# Heat shock protein HSP 90-alpha A2 (HSP90AA2P), Homo sapiens

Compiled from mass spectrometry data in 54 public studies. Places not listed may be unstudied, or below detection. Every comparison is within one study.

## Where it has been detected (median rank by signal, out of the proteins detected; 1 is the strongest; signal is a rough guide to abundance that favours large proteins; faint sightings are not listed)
- ACH-3P cells — no. 52 of 2600 (1 study)
- SEM cells — no. 140 of 8100 (1 study)
- C-33 A cells — no. 59 of 1400 (1 study)
- Mast97 cells — no. 200 of 8700 (1 study)
- SiHa cells — no. 91 of 1400 (1 study)
- MAST109 cells — no. 220 of 8700 (1 study)
- KCNR cells — no. 230 of 8700 (1 study)
- semen — no. 260 of 1800 (1 study)
- urinary bladder — no. 420 of 4600 (1 study)
- OCI cells — no. 330 of 2600 (1 study)
- colon cancer cells — no. 520 of 6100 (1 study)
- seminal plasma — no. 230 of 780 (1 study)
- MCF7-TR cells — no. 330 of 1300 (1 study)
- melanoma — no. 870 of 4800 (1 study)
- aortic smooth muscle cells — no. 1000 of 5300 (1 study)
- MO3.13 cells — no. 610 of 1700 (2 studies, 300 to 920)
- ventricular zone — no. 760 of 2600 (1 study)
- lymph node — no. 690 of 2000 (1 study)
- Caki-1 cells — no. 720 of 2200 (1 study)
- T-REx-293 cells — no. 1500 of 8900 (1 study)
- cortical plate — no. 940 of 2600 (1 study)
- decidua — no. 1000 of 1900 (1 study)
- testis — no. 1100 of 2000 (1 study)
- thyroid — no. 1100 of 1900 (1 study)
- spleen — no. 1500 of 3200 (1 study)
- EGI-1 cells — no. 2200 of 5800 (1 study)
- sperm — no. 1900 of 4000 (3 studies, 370 to 5400)
- brain — no. 2500 of 6300 (1 study)
- lung adenocarcinoma cells — no. 2700 of 7100 (2 studies, 2000 to 3400)
- LNCaP cells — no. 3200 of 7800 (2 studies, 2500 to 3800)
- substantia nigra — no. 2700 of 5200 (1 study)
- PC-3 cells — no. 4000 of 9000 (1 study)
- pancreatic cancer cells — no. 2800 of 4000 (1 study)
- WM239A cells — no. 3800 of 7100 (1 study)
- Kasumi-1 cells — no. 3000 of 4500 (1 study)
- OV81.2 cells — no. 4200 of 7200 (1 study)
- HepG2 cells — no. 4300 of 7000 (2 studies, 4000 to 4700)
- CD8+ CAR-T cells — no. 4100 of 6400 (1 study)
- NCI-H660 cells — no. 5400 of 9500 (1 study)
- 293T cells (Homo sapiens with Severe acute respiratory syndrome coronavirus 2) — no. 4900 of 7600 (1 study)
- 293T cells — no. 5000 of 7600 (1 study)
- Calu-3 cells (Homo sapiens with Severe acute respiratory syndrome coronavirus 2) — no. 5100 of 7400 (1 study)
- mobilized peripheral blood CD34+ cells — no. 5800 of 8300 (1 study)

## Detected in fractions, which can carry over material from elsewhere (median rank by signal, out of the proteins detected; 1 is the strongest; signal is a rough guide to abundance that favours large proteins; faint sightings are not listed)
- T cells, extracellular vesicles — no. 34 of 560 (1 study)
- H69AR cells, membranes — no. 49 of 830 (1 study)
- subventricular zone, extracellular matrix — no. 53 of 700 (1 study)
- frontal cortex, extracellular matrix — no. 73 of 900 (1 study)
- Jurkat cells, extracellular vesicles — no. 290 of 1600 (1 study)
- MRC-5 cells, membranes — no. 240 of 870 (1 study)
- MDA-MB-231 cells, extracellular vesicles — no. 410 of 1600 (2 studies, 290 to 540)
- iPSC-derived cardiac fibroblast matrix, decellularized extracellular matrix — no. 1700 of 5700 (1 study)

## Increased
- human ASC/TERT1 adipose-derived mesenchymal stem cells carrying an empty vector; osteogenic induction for 14 days vs growth medium (day 0), mock control cells: 2-fold (n=3)
- adipocytes differentiated in culture from stromal vascular fraction cells of human subcutaneous adipose tissue; rosiglitazone vs solvent control: 1.7-fold (n=7)
- proliferative early-passage human IMR90 lung fibroblasts; DMAG-17 (3 days) vs untreated: 2.7-fold (n=3)
- human JMSU1 bladder cancer cells; erdafitinib-resistant vs parental: 1.6-fold (n=3)
- in vitro stimulated primary human T cells; chronic vs acute stimulation at day 8: 3.5-fold (n=3)
- formalin-fixed paraffin-embedded testis biopsies from men with azoospermia; Sertoli cell only syndrome vs obstructive azoospermia with normal spermatogenesis: 1.7-fold (n=9)

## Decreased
- human neural stem cells differentiated in culture for 14 days vs human neural stem cells in culture; 14 days of differentiation (PBS) vs undifferentiated: 2.3-fold (n=3)
- human PC3 cells; compound T (48 h) vs DMSO: 1.5-fold (n=3)
- in vitro differentiated human SGBS adipocytes; 10 µM TBBPA vs DMSO (4 days): quantified only in DMSO 4 days (n=4)
- in vitro differentiated human SGBS adipocytes; 10 µM TBBPA vs DMSO (8 days): 1.9-fold (n=4)
- in vitro differentiated human SGBS adipocytes; 10 µM TCBPS vs DMSO (8 days): 1.8-fold (n=4)

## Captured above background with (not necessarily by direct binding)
- anti-FLAG pull-downs from human HEK293T cells; FLAG-USP19 pull-down vs FLAG-MXRA8 pull-down: quantified only in USP19 bait (n=4)

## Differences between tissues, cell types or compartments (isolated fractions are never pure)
- laser-microdissected epithelial cells from human fallopian tube lesions and high-grade serous carcinoma; FOXJ1-positive vs FOXJ1-negative epithelium: 1.7-fold higher (n=25)